## Mus musculus Hnf4a, Hepatocyte nuclear factor 4-alpha

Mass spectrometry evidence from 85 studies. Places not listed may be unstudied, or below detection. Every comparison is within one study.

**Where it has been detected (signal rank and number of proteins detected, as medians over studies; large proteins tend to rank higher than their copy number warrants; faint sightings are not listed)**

* fetal liver HSPCs; rank 980 of 3800 (1 study)
* colon epithelium (Mus musculus with Citrobacter rodentium); rank 1700 of 6300 (1 study)
* intestinal epithelial cells; rank 1900 of 7300 (1 study)
* intestinal organoids; rank 1600 of 4600 (3 studies, 1200 to 3100)
* small intestine; rank 1900 of 6000 (2 studies, 1200 to 2700)
* small intestine epithelium; rank 1700 of 4200 (2 studies, 1500 to 1900)
* large intestine; rank 2500 of 7300 (1 study)
* ileum; rank 2500 of 6100 (1 study)
* colon; rank 3000 of 8200 (4 studies, 1700 to 4200)
* colon epithelial cells; rank 2600 of 5800 (4 studies, 1700 to 3100)
* jejunum; rank 2600 of 5400 (3 studies, 2000 to 3200)
* colon (Mus musculus with Citrobacter rodentium); rank 2400 of 4700 (1 study)
* liver; rank 2800 of 5700 (48 studies, middle half 2300 to 3200)
* hepatocytes; rank 3200 of 7100 (2 studies, 3000 to 3300)
* proximal colon; rank 3000 of 5900 (1 study)
* distal colon; rank 3000 of 6000 (1 study)
* kidney; rank 3000 of 6000 (11 studies, middle half 2300 to 3900)
* Hepa 1-6 cells; rank 3200 of 6100 (2 studies, 2900 to 3600)
* cecum; rank 2700 of 4200 (1 study)
* intestine; rank 3800 of 7800 (2 studies, 3500 to 4200)
* Paneth cells; rank 3000 of 4600 (1 study)
* iKras PDAC cells; rank 3300 of 5100 (1 study)
* lung adenocarcinoma cells; rank 3700 of 5500 (1 study)
* glomeruli; rank 5800 of 9700 (1 study)
* brain; rank 6600 of 11000 (1 study)

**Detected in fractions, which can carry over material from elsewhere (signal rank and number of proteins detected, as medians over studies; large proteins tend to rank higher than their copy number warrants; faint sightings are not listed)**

* liver, pericentric heterochromatin; rank 230 of 2100 (1 study)
* liver, nucleus; rank 650 of 2800 (1 study)
* liver, nuclear extract; rank 1600 of 6500 (1 study)
* kidney, nuclear extract; rank 2100 of 7200 (1 study)

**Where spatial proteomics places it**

* nucleus; liver

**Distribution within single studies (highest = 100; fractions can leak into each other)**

* liver 100, kidney 76, brain 31
* small intestine 100, liver 59, large intestine 46, kidney 44, down to stomach 17

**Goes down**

* 6-AN/Cys@ZIF-8 (24 h) vs untreated — mouse Hepa1-6 hepatoma cells — 2.4-fold (n=4)
* Lrrc58 siRNA A vs scramble siRNA — primary hepatocytes isolated from mouse liver, cultured — 1.4-fold (n=5)
* Lrrc58 siRNA B vs scramble siRNA — primary hepatocytes isolated from mouse liver, cultured — 1.4-fold (n=5)
* sepsis-associated acute kidney injury vs sepsis without kidney injury, both 24 h after LPS — kidney of adult male C57BL/6 mice — 1.9-fold (n=6)
* Slc6a6 (TauT) knockout vs wild type — Lin-negative leukemia stem cells sorted from spleens of leukemic mice — 1.7-fold (n=5)
* hepatocyte Tsc1 knockout with RagA GTP vs wild type — livers of adult female mice after 24 h fasting — 1.6-fold (n=4)
* liver-specific Lonp1 knockout vs wild type — liver of mice — 2-fold (n=3)

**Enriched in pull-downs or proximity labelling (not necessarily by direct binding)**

* BMAL1 pull-down vs control IgG — anti-BMAL1, anti-CLOCK and control IgG chromatin pull-downs from crosslinked nuclear extracts of kidney of adult C57BL/6N mice — quantified only in Kidney BMAL1 (n=4)
* TRF2 ChIP vs IgG ChIP — ChIP pull-downs of crosslinked chromatin from mouse liver — 3.7-fold (n=4)
* CLOCK pull-down vs IgG control, ZT7 — chromatin immunoprecipitates from formaldehyde-crosslinked liver of C57BL/6N mice — 2.1-fold (n=4)
* PROX1 pull-down vs IgG control — chromatin immunoprecipitates from formaldehyde-crosslinked liver of C57BL/6N mice — 6.4-fold (n=4)
* BMAL1 pull-down vs control IgG — anti-BMAL1, anti-CLOCK and control IgG chromatin pull-downs from crosslinked nuclear extracts of liver of adult C57BL/6N mice — 11-fold (n=4)
* PROX1 pull-down vs control IgG — anti-PROX1 and control IgG chromatin pull-downs from crosslinked nuclear extracts of liver of adult C57BL/6N mice — 15-fold (n=4)

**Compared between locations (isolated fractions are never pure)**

* villi vs crypts, both pair-fed — Mus musculus — 1.9-fold lower (n=7)
* kidney vs brain — Mus musculus — 2.4-fold higher (n=2)
* kidney vs liver, ZT7 — Mus musculus nuclear extract — 1.6-fold lower (n=3)
* liver vs brain — Mus musculus — 3.2-fold higher (n=2)
* lung vs liver, ZT7 — Mus musculus nuclear extract — quantified only in Liver ZT7 (n=3)
* lung vs liver, ZT10 — Mus musculus nuclear extract — quantified only in Liver ZT10 (n=3)